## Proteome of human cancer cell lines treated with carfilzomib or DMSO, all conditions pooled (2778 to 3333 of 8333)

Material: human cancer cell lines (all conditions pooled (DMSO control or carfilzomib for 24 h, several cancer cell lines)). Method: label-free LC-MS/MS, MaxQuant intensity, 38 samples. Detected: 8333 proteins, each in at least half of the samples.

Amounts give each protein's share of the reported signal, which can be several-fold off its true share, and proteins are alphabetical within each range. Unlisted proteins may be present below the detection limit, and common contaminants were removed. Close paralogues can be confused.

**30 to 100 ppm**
Alpha-2-macroglobulin-like protein 1 (A2ML1); AP2-associated protein kinase 1 (AAK1); Angio-associated migratory cell protein (AAMP); Alpha-aminoadipic semialdehyde synthase, mitochondrial (AASS); Iron-sulfur clusters transporter ABCB7, mitochondrial (ABCB7); Mitochondrial potassium channel ATP-binding subunit (ABCB8); ATP-binding cassette sub-family C member 4 (ABCC4); Acyl-CoA-binding domain-containing protein 5 (ACBD5); Medium-chain acyl-CoA ligase ACSF2, mitochondrial (ACSF2); Malonate--CoA ligase ACSF3, mitochondrial (ACSF3); Long-chain-fatty-acid--CoA ligase 1 (ACSL1); Long-chain-fatty-acid--CoA ligase 5 (ACSL5); Acireductone dioxygenase (ADI1); Glycogen debranching enzyme (AGL); Adenylate kinase 4, mitochondrial (AK4); A-kinase anchor protein 13 (AKAP13); A-kinase anchor protein 17A (AKAP17A).
Retinaldehyde dehydrogenase 3 (ALDH1A3); Mitochondrial 10-formyltetrahydrofolate dehydrogenase (ALDH1L2); Dolichyl pyrophosphate Man9GlcNAc2 alpha-1,3-glucosyltransferase (ALG6); Dolichyl pyrophosphate Glc1Man9GlcNAc2 alpha-1,3-glucosyltransferase (ALG8); Alpha-1,2-mannosyltransferase ALG9 (ALG9); RNA demethylase ALKBH5 (ALKBH5); Anaphase-promoting complex subunit 4 (ANAPC4); Anaphase-promoting complex subunit 5 (ANAPC5); Serine/threonine-protein phosphatase 6 regulatory ankyrin repeat subunit B (ANKRD44); Anoctamin-10 (ANO10); Anoctamin-6 (ANO6); Annexin A3 (ANXA3); MICOS complex subunit MIC27 (APOOL); Rho GDP-dissociation inhibitor 2 (ARHGDIB); ADP-ribosylation factor-like protein 3 (ARL3); ADP-ribosylation factor-like protein 8A (ARL8A); Armadillo repeat-containing protein 10 (ARMC10).
Damage-control phosphatase ARMT1 (ARMT1); Beta-arrestin-1 (ARRB1); Histone chaperone ASF1A (ASF1A); Set1/Ash2 histone methyltransferase complex subunit ASH2 (ASH2L); Tether containing UBX domain for GLUT4 (ASPSCR1); Ubiquitin-like-conjugating enzyme ATG3 (ATG3); ATPase inhibitor, mitochondrial (ATP5IF1); Renin receptor (ATP6AP2); V-type proton ATPase subunit F (ATP6V1F); Aurora kinase B (AURKB); Late secretory pathway protein AVL9 homolog (AVL9); B-cell receptor-associated protein 29 (BCAP29); Bcl-2-like protein 13 (BCL2L13); D-beta-hydroxybutyrate dehydrogenase, mitochondrial (BDH1); Biorientation of chromosomes in cell division protein 1-like 1 (BOD1L1); Nucleosome-remodeling factor subunit BPTF (BPTF); Lys-63-specific deubiquitinase BRCC36 (BRCC3).
BRO1 domain-containing protein BROX (BROX); BUD13 homolog (BUD13); Protein BUD31 homolog (BUD31); Bystin (BYSL); Caldesmon (CALD1); Caspase-8 (CASP8); Coiled-coil and C2 domain-containing protein 1A (CC2D1A); Coiled-coil domain-containing protein 22 (CCDC22); Coiled-coil domain-containing protein 87 (CCDC87); Cyclin-K (CCNK); CD109 antigen (CD109); CD81 antigen (CD81); Cell division cycle protein 16 homolog (CDC16); Serine/threonine-protein kinase MRCK beta (CDC42BPB); Borealin (CDCA8); Tumor suppressor ARF (CDKN2A); Phosphatidate cytidylyltransferase 2 (CDS2).
Centrosomal protein of 170 kDa (CEP170); Cofilin-2 (CFL2); Chromatin assembly factor 1 subunit A (CHAF1A); MICOS complex subunit MIC25 (CHCHD6); Chromodomain-helicase-DNA-binding protein 3 (CHD3); Chromodomain-helicase-DNA-binding protein 8 (CHD8); Protein cholesin (CHLSN); Charged multivesicular body protein 2a (CHMP2A); Chromatin target of PRMT1 protein (CHTOP); Citron Rho-interacting kinase (CIT); Cyclin-dependent kinases regulatory subunit 1 (CKS1B); CLIP-associating protein 2 (CLASP2); H(+)/Cl(-) exchange transporter 7 (CLCN7); Claudin domain-containing protein 1 (CLDND1); Polyribonucleotide 5'-hydroxyl-kinase Clp1 (CLP1); CCR4-NOT transcription complex subunit 3 (CNOT3); CCR4-NOT transcription complex subunit 9 (CNOT9).
Conserved oligomeric Golgi complex subunit 3 (COG3); Conserved oligomeric Golgi complex subunit 4 (COG4); Conserved oligomeric Golgi complex subunit 5 (COG5); Conserved oligomeric Golgi complex subunit 6 (COG6); Coilin (COIL); Cytochrome c oxidase subunit 7A2-like, mitochondrial (COX7A2L); Carboxypeptidase D (CPD); Cartilage-associated protein (CRTAP); Casein kinase I isoform delta (CSNK1D); RNA polymerase II subunit A C-terminal domain phosphatase (CTDP1); Protein CutA (CUTA); Homeobox protein cut-like 1 (CUX1); Spliceosome-associated protein CWC27 homolog (CWC27); CWF19-like protein 1 (CWF19L1); Transmembrane reductase CYB561D2 (CYB561D2); Cytochrome b5 (CYB5A); Cytochrome b-245 chaperone 1 (CYBC1).
Dystroglycan 1 (DAG1); Lariat debranching enzyme (DBR1); Lipoamide acyltransferase component of branched-chain alpha-keto acid dehydrogenase complex, mitochondrial (DBT); Deoxycytidine kinase (DCK); DCN1-like protein 1 (DCUN1D1); Probable ATP-dependent RNA helicase DDX28 (DDX28); ATP-dependent DNA helicase DDX31 (DDX31); ATP-dependent RNA helicase DDX55 (DDX55); DEP domain-containing mTOR-interacting protein (DEPTOR); Decreased expression in renal and prostate cancer protein (DERPC); Diacylglycerol O-acyltransferase 1 (DGAT1); Dihydrofolate reductase (DHFR); Deoxyhypusine synthase (DHPS); Putative pre-mRNA-splicing factor ATP-dependent RNA helicase DHX32 (DHX32); Putative ATP-dependent RNA helicase DHX57 (DHX57); ATP-dependent RNA helicase DHX8 (DHX8); DIS3-like exonuclease 2 (DIS3L2).
Dynein axonemal assembly factor 10 (DNAAF10); DnaJ homolog subfamily C member 1 (DNAJC1); Mitochondrial import inner membrane translocase subunit TIM14 (DNAJC19); Protein Dr1 (DR1); Dr1-associated corepressor (DRAP1); D-aminoacyl-tRNA deacylase 1 (DTD1); Dynein light chain roadblock-type 1 (DYNLRB1); Ethylmalonyl-CoA decarboxylase (ECHDC1); EH domain-binding protein 1-like protein 1 (EHBP1L1); Histone-lysine N-methyltransferase EHMT1 (EHMT1); Eukaryotic translation initiation factor 4E type 2 (EIF4E2); Engulfment and cell motility protein 1 (ELMO1); ELMO domain-containing protein 2 (ELMOD2); Echinoderm microtubule-associated protein-like 3 (EML3); Epithelial membrane protein 3 (EMP3); Gamma-enolase (ENO2); Ephrin type-A receptor 1 (EPHA1).
Epidermal growth factor receptor substrate 15 (EPS15); General transcription and DNA repair factor IIH helicase subunit XPD (ERCC2); Endoplasmic reticulum-Golgi intermediate compartment protein 2 (ERGIC2); Endoplasmic reticulum lectin 1 (ERLEC1); Electron transfer flavoprotein-ubiquinone oxidoreductase, mitochondrial (ETFDH); Envoplakin (EVPL); Exocyst complex component 5 (EXOC5); Exosome complex component RRP46 (EXOSC5); Exosome complex component RRP42 (EXOSC7); Exosome complex component RRP43 (EXOSC8); Histone-lysine N-methyltransferase EZH2 (EZH2); Junctional adhesion molecule A (F11R); Acyl-CoA 6-desaturase (FADS2); Oxaloacetate tautomerase FAHD2A, mitochondrial (FAHD2A/FAHD2B); Protein FAM83H (FAM83H); Protein FAM91A1 (FAM91A1); FERM, ARHGEF and pleckstrin domain-containing protein 1 (FARP1).
FK506-binding protein 15 (FKBP15); Fibronectin type III domain-containing protein 3B (FNDC3B); Ferritin heavy chain (FTH1); GRIP and coiled-coil domain-containing protein 2 (GCC2); Golgi to ER traffic protein 4 homolog (GET4); Glucose-induced degradation protein 8 homolog (GID8); Glycerol kinase (GK/GK3); Alpha-galactosidase A (GLA); GMP reductase 2 (GMPR2); Guanine nucleotide-binding protein-like 3-like protein (GNL3L); Dihydroxyacetone phosphate acyltransferase (GNPAT); Golgi-associated PDZ and coiled-coil motif-containing protein (GOPC); Glycerol-3-phosphate acyltransferase 3 (GPAT3); Glycerol-3-phosphate dehydrogenase 1-like protein (GPD1L); Gephyrin (GPHN); G-patch domain and KOW motifs-containing protein (GPKOW); Retinoic acid-induced protein 3 (GPRC5A).
GRIP1-associated protein 1 (GRIPAP1); General transcription factor 3C polypeptide 3 (GTF3C3); GTP-binding protein 10 (GTPBP10); Putative GTP-binding protein 6 (GTPBP6); G2 and S phase-expressed protein 1 (GTSE1); GDH/6PGL endoplasmic bifunctional protein (H6PD); 2-hydroxyacyl-CoA lyase 1 (HACL1); Non-histone chromosomal protein HMG-17 (HMGN2); Heme oxygenase 1 (HMOX1); Protein Hook homolog 3 (HOOK3); Heparan sulfate 2-O-sulfotransferase 1 (HS2ST1); Heat shock factor-binding protein 1 (HSBP1); Iron-sulfur cluster assembly factor IBA57, mitochondrial (IBA57); Interferon-induced 35 kDa protein (IFI35); Intraflagellar transport protein 25 homolog (IFT25); Interleukin-1 receptor accessory protein (IL1RAP); Inner centromere protein (INCENP).
Inositol polyphosphate-4-phosphatase type I A (INPP4A); Integrator complex subunit 4 (INTS4); Integrator complex subunit 7 (INTS7); Ras GTPase-activating-like protein IQGAP3 (IQGAP3); Interleukin-1 receptor-associated kinase 1 (IRAK1); Interferon regulatory factor 2-binding protein 2 (IRF2BP2); Interferon regulatory factor 3 (IRF3); Isochorismatase domain-containing protein 2 (ISOC2); Pre-mRNA-splicing factor ISY1 homolog (ISY1); Inositol 1,4,5-trisphosphate-gated calcium channel ITPR2 (ITPR2); Protein ITPRID2 (ITPRID2); Bifunctional arginine demethylase and lysyl-hydroxylase JMJD6 (JMJD6); Katanin p60 ATPase-containing subunit A1 (KATNA1); Kelch-like ECH-associated protein 1 (KEAP1); Alpha-ketoglutarate dehydrogenase component 4 (KGD4); Sickle tail protein homolog (KIAA1217); Kinesin-like protein KIF21A (KIF21A).
Kinesin-like protein KIF22 (KIF22); Kelch-like protein 7 (KLHL7); Histone-lysine N-methyltransferase 2A (KMT2A); Lysine-rich nucleolar protein 1 (KNOP1); Protein KRI1 homolog (KRI1); L-2-hydroxyglutarate dehydrogenase, mitochondrial (L2HGDH); Serine beta-lactamase-like protein LACTB, mitochondrial (LACTB); Laminin subunit beta-1 (LAMB1); Ragulator complex protein LAMTOR3 (LAMTOR3); LanC-like protein 2 (LANCL2); La-related protein 4 (LARP4); LIM and senescent cell antigen-like-containing domain protein 1 (LIMS1); Lipoma-preferred partner (LPP); Leucine-rich repeat and WD repeat-containing protein 1 (LRWD1); Protein LSM14 homolog B (LSM14B); Putative RNA-binding protein Luc7-like 1 (LUC7L); Tyrosine-protein kinase Lyn (LYN).
Acyl-protein thioesterase 2 (LYPLA2); Protein LZIC (LZIC); serine--tRNA ligase (M0R2C6); Protein MAK16 homolog (MAK16); Mitogen-activated protein kinase kinase kinase kinase 4 (MAP4K4); MAP7 domain-containing protein 1 (MAP7D1); Mitogen-activated protein kinase 3 (MAPK3); Methyl-CpG-binding domain protein 2 (MBD2); Methyl-CpG-binding domain protein 3 (MBD3); NADP-dependent malic enzyme (ME1); Enoyl-[acyl-carrier-protein] reductase, mitochondrial (MECR); Mediator of RNA polymerase II transcription subunit 12 (MED12); Hepatocyte growth factor receptor (MET); tRNA (guanine-N(7)-)-methyltransferase (METTL1); N(6)-adenosine-methyltransferase catalytic subunit METTL3 (METTL3); Mitofusin-1 (MFN1); Mitofusin-2 (MFN2).
Major facilitator superfamily domain-containing protein 10 (MFSD10); Alpha-1,6-mannosyl-glycoprotein 2-beta-N-acetylglucosaminyltransferase (MGAT2); [F-actin]-monooxygenase MICAL2 (MICAL2); GATOR2 complex protein MIOS (MIOS); Mis18-binding protein 1 (MIS18BP1); Protein MIX23 (MIX23); DNA mismatch repair protein Mlh1 (MLH1); Corrinoid adenosyltransferase MMAB (MMAB); DNA-3-methyladenine glycosylase (MPG); Myosin phosphatase Rho-interacting protein (MPRIP); Large ribosomal subunit protein uL10m (MRPL10); Large ribosomal subunit protein uL14m (MRPL14); Large ribosomal subunit protein uL16m (MRPL16); Large ribosomal subunit protein uL18m (MRPL18); Large ribosomal subunit protein uL2m (MRPL2); Large ribosomal subunit protein bL21m (MRPL21); Large ribosomal subunit protein uL24m (MRPL24).
Large ribosomal subunit protein bL27m (MRPL27); Large ribosomal subunit protein bL28m (MRPL28); Large ribosomal subunit protein mL40 (MRPL40); Large ribosomal subunit protein mL41 (MRPL41); Small ribosomal subunit protein uS10m (MRPS10); Small ribosomal subunit protein uS14m (MRPS14); Small ribosomal subunit protein uS15m (MRPS15); Small ribosomal subunit protein bS16m (MRPS16); Small ribosomal subunit protein mS40 (MRPS18B); Small ribosomal subunit protein uS3m (MRPS24); Small ribosomal subunit protein mS35 (MRPS35); DNA mismatch repair protein Msh3 (MSH3); Protein misato homolog 1 (MSTO1); Cytochrome c oxidase subunit 3 (MT-CO3); NADH-ubiquinone oxidoreductase chain 4 (MT-ND4); NADH-ubiquinone oxidoreductase chain 5 (MT-ND5); Mitochondrial carrier homolog 1 (MTCH1).
Methionine synthase reductase (MTRR); Diphosphomevalonate decarboxylase (MVD); Myosin light chain kinase, smooth muscle (MYLK); Unconventional myosin-Vc (MYO5C); Nucleus accumbens-associated protein 1 (NACC1); Neural cell adhesion molecule 1 (NCAM1); Condensin-2 complex subunit G2 (NCAPG2); Nuclear cap-binding protein subunit 2 (NCBP2); Nuclear cap-binding protein subunit 3 (NCBP3); Nuclear receptor coactivator 5 (NCOA5); Nucleoporin NDC1 (NDC1); Kinetochore protein NDC80 homolog (NDC80); Protein NDRG1 (NDRG1); Protein NDRG3 (NDRG3); NADH dehydrogenase [ubiquinone] 1 beta subcomplex subunit 3 (NDUFB3); NADH dehydrogenase [ubiquinone] 1 beta subcomplex subunit 8, mitochondrial (NDUFB8); NADH dehydrogenase [ubiquinone] iron-sulfur protein 4, mitochondrial (NDUFS4).
Nectin-2 (NECTIN2); Sialidase-1 (NEU1); H/ACA ribonucleoprotein complex subunit 2 (NHP2); NACHT, LRR and PYD domains-containing protein 2 (NLRP2); Ribosome biogenesis protein NOP53 (NOP53); Nuclear receptor-binding protein (NRBP1); Histone-lysine N-methyltransferase NSD2 (NSD2); Cancer-related nucleoside-triphosphatase (NTPCR); NudC domain-containing protein 2 (NUDCD2); Nucleoporin p58/p45 (NUP58); Nuclear valosin-containing protein-like (NVL); 2'-5'-oligoadenylate synthase 2 (OAS2); OCIA domain-containing protein 2 (OCIAD2); 5-oxoprolinase (OPLAH); Origin recognition complex subunit 1 (ORC1); Origin recognition complex subunit 2 (ORC2); Origin recognition complex subunit 4 (ORC4).
ORM1-like protein 2 (ORMDL2); Protein OS-9 (OS9); Oligosaccharyltransferase complex subunit OSTC (OSTC); Osteoclast-stimulating factor 1 (OSTF1); Deubiquitinase OTUD6B (OTUD6B); Prolyl 3-hydroxylase 1 (P3H1); Proteasomal ATPase-associated factor 1 (PAAF1); Protein kinase C and casein kinase substrate in neurons protein 2 (PACSIN2); Serine/threonine-protein kinase PAK 4 (PAK4); 4'-phosphopantetheine phosphatase (PANK4); Protein mono-ADP-ribosyltransferase PARP10 (PARP10); Alpha-parvin (PARVA); Protein PAT1 homolog 1 (PATL1); Protein PBDC1 (PBDC1); Pre-B-cell leukemia transcription factor-interacting protein 1 (PBXIP1); Propionyl-CoA carboxylase alpha chain, mitochondrial (PCCA); Pre-mRNA cleavage complex 2 protein Pcf11 (PCF11).
PCI domain-containing protein 2 (PCID2); Prenylcysteine oxidase 1-like (PCYOX1L); Ethanolamine-phosphate cytidylyltransferase (PCYT2); Programmed cell death protein 4 (PDCD4); Phosducin-like protein 3 (PDCL3); Peptide deformylase, mitochondrial (PDF); [Pyruvate dehydrogenase [acetyl-transferring]]-phosphatase 1, mitochondrial (PDP1); Pyruvate dehydrogenase phosphatase regulatory subunit, mitochondrial (PDPR); Astrocytic phosphoprotein PEA-15 (PEA15); Peflin (PEF1); Retrotransposon-derived protein PEG10 (PEG10); Peroxisomal membrane protein PEX14 (PEX14); Peroxisomal membrane protein PEX16 (PEX16); Glycerol-3-phosphate phosphatase (PGP); Membrane-associated progesterone receptor component 2 (PGRMC2); Phosphorylated adapter RNA export protein (PHAX); PHD finger protein 3 (PHF3).
PHD finger-like domain-containing protein 5A (PHF5A); Phosphorylase b kinase regulatory subunit beta (PHKB); Phosphatidylinositol 4-kinase alpha (PI4KA); E3 SUMO-protein ligase PIAS4 (PIAS4); Piezo-type mechanosensitive ion channel component 1 (PIEZO1); Peptidyl-prolyl cis-trans isomerase NIMA-interacting 4 (PIN4); Pirin (PIR); PITH domain-containing protein 1 (PITHD1); Plakophilin-3 (PKP3); Putative phospholipase B-like 2 (PLBD2); 1-phosphatidylinositol 4,5-bisphosphate phosphodiesterase beta-3 (PLCB3); 1-phosphatidylinositol 4,5-bisphosphate phosphodiesterase gamma-2 (PLCG2); 5'-3' exonuclease PLD3 (PLD3); Serine/threonine-protein kinase PLK1 (PLK1); Pyridoxal phosphate homeostasis protein (PLPBP); Bifunctional polynucleotide phosphatase/kinase (PNKP); Podocalyxin (PODXL).
DNA polymerase alpha catalytic subunit (POLA1); DNA polymerase epsilon subunit 3 (POLE3); DNA-directed RNA polymerase II subunit RPB7 (POLR2G); DNA-directed RNA polymerase III subunit RPC3 (POLR3C); Nuclear envelope pore membrane protein POM 121C (POM121C); Liprin-alpha-1 (PPFIA1); Peptidyl-prolyl cis-trans isomerase G (PPIG); Peptidyl-prolyl cis-trans isomerase-like 1 (PPIL1); Peptidyl-prolyl cis-trans isomerase-like 4 (PPIL4); Inositol hexakisphosphate and diphosphoinositol-pentakisphosphate kinase 2 (PPIP5K2); Protein phosphatase 1F (PPM1F); Nuclear inhibitor of protein phosphatase 1 (PPP1R8); Serine/threonine-protein phosphatase 4 regulatory subunit 2 (PPP4R2); Serine/threonine-protein phosphatase 6 regulatory subunit 1 (PPP6R1); Protein regulator of cytokinesis 1 (PRC1); DNA primase small subunit (PRIM1); 5'-AMP-activated protein kinase catalytic subunit alpha-1 (PRKAA1).
Protein kinase C delta type (PRKCD); Protein kinase C iota type (PRKCI); Protein arginine N-methyltransferase 3 (PRMT3); Proteasome subunit beta type-9 (PSMB9); Proteasome inhibitor PI31 subunit (PSMF1); Focal adhesion kinase 1 (PTK2); Protein-tyrosine kinase 2-beta (PTK2B); Phosphatidylglycerophosphatase and protein-tyrosine phosphatase 1 (PTPMT1); Pumilio homolog 2 (PUM2); Transcriptional regulator protein Pur-beta (PURB); Pyrroline-5-carboxylate reductase 3 (PYCR3); Partner of Y14 and mago (PYM1); Transcriptional regulator QRICH1 (QRICH1); Ras-related protein Rab-22A (RAB22A); Ras-related protein Rab-5B (RAB5B); Geranylgeranyl transferase type-2 subunit beta (RABGGTB); Ras-related protein Ral-B (RALB).
Ran-binding protein 6 (RANBP6); Ras GTPase-activating protein 1 (RASA1); E3 ubiquitin-protein ligase RBBP6 (RBBP6); Probable RNA-binding protein 19 (RBM19); Recombining binding protein suppressor of hairless (RBPJ); RNA 3'-terminal phosphate cyclase-like protein (RCL1); RAB11-binding protein RELCH (RELCH); Rapamycin-insensitive companion of mTOR (RICTOR); E3 ubiquitin-protein ligase RING1 (RING1); Receptor-interacting serine/threonine-protein kinase 1 (RIPK1); Ribosome production factor 1 (RPF1); Ribonuclease P protein subunit p38 (RPP38); Regulation of nuclear pre-mRNA domain-containing protein 2 (RPRD2); Ras-related GTP-binding protein A (RRAGA/RRAGB); Ras-related GTP-binding protein C (RRAGC); Ras-related protein R-Ras2 (RRAS2); RNA 3'-terminal phosphate cyclase (RTCA).
Replication termination factor 2 (RTF2); Protein S100-A16 (S100A16); SR-related and CTD-associated factor 4 (SCAF4); Secretory carrier-associated membrane protein 3 (SCAMP3); SCY1-like protein 2 (SCYL2); Syntenin-1 (SDCBP); Stromal cell-derived factor 2 (SDF2); Stromal cell-derived factor 2-like protein 1 (SDF2L1); Succinate dehydrogenase [ubiquinone] cytochrome b small subunit, mitochondrial (SDHD); Serine dehydratase-like (SDSL); Protein transport protein Sec24B (SEC24B); Selenoprotein S (SELENOS); Thioredoxin reductase-like selenoprotein T (SELENOT); Sentrin-specific protease 3 (SENP3); Actin-histidine N-methyltransferase (SETD3); SH3 domain-binding protein 1 (SH3BP1); Endophilin-B1 (SH3GLB1).
Endophilin-B2 (SH3GLB2); SHC-transforming protein 1 (SHC1); Mitochondrial ornithine transporter 1 (SLC25A15); Peroxisomal membrane protein PMP34 (SLC25A17); Proton-coupled zinc antiporter SLC30A1 (SLC30A1); Acetyl-coenzyme A transporter 1 (SLC33A1); SLC35A4 upstream open reading frame protein (SLC35A4); Sodium-coupled neutral amino acid transporter 5 (SLC38A5); Anion exchange protein 2 (SLC4A2); High affinity cationic amino acid transporter 1 (SLC7A1); Ribosome biogenesis protein SLX9 homolog (SLX9); Mothers against decapentaplegic homolog 3 (SMAD3); SWI/SNF-related matrix-associated actin-dependent regulator of chromatin subfamily B member 1 (SMARCB1); SWI/SNF-related matrix-associated actin-dependent regulator of chromatin subfamily D member 1 (SMARCD1); Nonsense-mediated mRNA decay factor SMG8 (SMG8); Survival of motor neuron-related-splicing factor 30 (SMNDC1); Synaptosomal-associated protein 29 (SNAP29).
Smad nuclear-interacting protein 1 (SNIP1); U1 small nuclear ribonucleoprotein C (SNRPC); Sorting nexin-27 (SNX27); Nuclear autoantigen Sp-100 (SP100); Sperm-associated antigen 5 (SPAG5); 28S rRNA (uridine-N(3))-methyltransferase (SPOUT1); Proto-oncogene tyrosine-protein kinase Src (SRC); Splicing regulatory glutamine/lysine-rich protein 1 (SREK1); SLIT-ROBO Rho GTPase-activating protein 2 (SRGAP2); SRSF protein kinase 2 (SRPK2); Alpha-N-acetylgalactosaminide alpha-2,6-sialyltransferase 1 (ST6GALNAC1); Cohesin subunit SA-1 (STAG1); Signal transducing adapter molecule 2 (STAM2); StAR-related lipid transfer protein 7, mitochondrial (STARD7); Double-stranded RNA-binding protein Staufen homolog 2 (STAU2); Serine/threonine-protein kinase 24 (STK24); Serine/threonine-protein kinase 3 (STK3).
Striatin (STRN); Syntaxin-binding protein 1 (STXBP1); Syntaxin-binding protein 3 (STXBP3); SURP and G-patch domain-containing protein 1 (SUGP1); SURP and G-patch domain-containing protein 2 (SUGP2); Surfeit locus protein 6 (SURF6); Synaptophysin-like protein 1 (SYPL1); Transforming acidic coiled-coil-containing protein 1 (TACC1); Transforming acidic coiled-coil-containing protein 2 (TACC2); Protein TASOR (TASOR); TBC1 domain family member 24 (TBC1D24); TBC1 domain family member 4 (TBC1D4); Serine/threonine-protein kinase TBK1 (TBK1); Testis-expressed protein 2 (TEX2); Dimethyladenosine transferase 1, mitochondrial (TFB1M); Threonine synthase-like 1 (THNSL1); tRNA (guanine(6)-N(2))-methyltransferase THUMP3 (THUMPD3).
Fructose-2,6-bisphosphatase TIGAR (TIGAR); Protein timeless homolog (TIMELESS); Mitochondrial import inner membrane translocase subunit Tim17-B (TIMM17B); Mitochondrial import inner membrane translocase subunit Tim8 B (TIMM8B); Complex I assembly factor TIMMDC1, mitochondrial (TIMMDC1); Talin-2 (TLN2); Transmembrane protein 106B (TMEM106B); Transmembrane protein 179B (TMEM179B); Transmembrane protein 201 (TMEM201); Transmembrane protein 87A (TMEM87A); Thioredoxin-related transmembrane protein 4 (TMX4); Tensin-3 (TNS3); Target of EGR1 protein 1 (TOE1); Torsin-3A (TOR3A); Torsin-4A (TOR4A); Tropomyosin 2 (TPM2); Triple functional domain protein (TRIO).
Telomerase RNA component interacting RNase (TRIR); tRNA-splicing endonuclease subunit Sen34 (TSEN34); Tetratricopeptide repeat protein 27 (TTC27); Tetratricopeptide repeat protein 4 (TTC4); TELO2-interacting protein 1 homolog (TTI1); TELO2-interacting protein 2 (TTI2); Tubulin beta-4A chain (TUBB4A); Thioredoxin domain-containing protein 9 (TXNDC9); Thymidylate synthase (TYMS); Ubiquitin-conjugating enzyme E2 E2 (UBE2E2); Ubiquitin-conjugating enzyme E2 S (UBE2S); Ubiquitin-conjugating enzyme E2 variant 2 (UBE2V2); UBX domain-containing protein 7 (UBXN7); Protein unc-93 homolog B1 (UNC93B1); Uridine phosphorylase 1 (UPP1); Cytochrome b-c1 complex subunit 8 (UQCRQ); Ubiquitin carboxyl-terminal hydrolase 47 (USP47).
Ubiquitin carboxyl-terminal hydrolase 8 (USP8); Valine--tRNA ligase, mitochondrial (VARS2); Deubiquitinating protein VCPIP1 (VCPIP1); Vacuolar ATPase assembly integral membrane protein VMA21 (VMA21); Vacuolar protein sorting-associated protein 18 homolog (VPS18); Vacuolar protein sorting-associated protein 26B (VPS26B); VPS35 endosomal protein-sorting factor-like (VPS35L); Vacuolar protein-sorting-associated protein 36 (VPS36); Syndetin (VPS50); Vacuolar protein sorting-associated protein 52 homolog (VPS52); WASH complex subunit 2A (WASHC2A); WW domain binding protein 2 (WBP2); WD repeat-containing protein 26 (WDR26); tRNA (34-2'-O)-methyltransferase regulator WDR6 (WDR6); WD repeat-containing protein 70 (WDR70); WD repeat-containing protein 74 (WDR74); Protein Wiz (WIZ).
ATPase WRNIP1 (WRNIP1); Exportin-4 (XPO4); 5'-3' exoribonuclease 1 (XRN1); Tyrosine-protein kinase Yes (YES1); Protein YIF1A (YIF1A); Transcriptional repressor protein YY1 (YY1); Zinc finger C3HC-type protein 1 (ZC3HC1); Zinc finger CCHC domain-containing protein 8 (ZCCHC8).

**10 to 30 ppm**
Cystathionine beta-synthase (CBS); Coiled-coil domain-containing protein 186 (CCDC186); Girdin (CCDC88A); Cytokine receptor-like factor 3 (CRLF3); F-box/WD repeat-containing protein 11 (FBXW11); VIP36-like protein (LMAN2L); Endoplasmic reticulum mannosyl-oligosaccharide 1,2-alpha-mannosidase (MAN1B1); Mitochondrial fission factor (MFF); Mannose-P-dolichol utilization defect 1 protein (MPDU1); Neurofibromin (NF1); Nuclear factor NF-kappa-B p105 subunit (NFKB1); DNA-directed RNA polymerase III subunit RPC1 (POLR3A); Interferon-inducible double-stranded RNA-dependent protein kinase activator A (PRKRA); Endothelial protein C receptor (PROCR); Prostaglandin reductase 3 (PTGR3); TBC1 domain family member 23 (TBC1D23); Transmembrane protein 208 (TMEM208); E3 ubiquitin-protein ligase TRIM4 (TRIM4).
Ubiquitin-like protein 4A (UBL4A); Vitamin K epoxide reductase complex subunit 1 (VKORC1); DNA repair protein XRCC4 (XRCC4).